== Dynein light intermediate chain (I79_005807) in Cricetulus griseus ==

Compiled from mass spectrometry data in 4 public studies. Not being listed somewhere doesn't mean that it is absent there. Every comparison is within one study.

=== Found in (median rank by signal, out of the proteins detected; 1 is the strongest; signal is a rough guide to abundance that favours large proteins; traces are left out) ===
  CHO-K1 cells [no. 1500 of 4400 (3 studies, 1400 to 1600)]
  V79 cells [no. 1400 of 2200 (1 study)]
  CHO-K1GS cells [no. 2700 of 4700 (1 study)]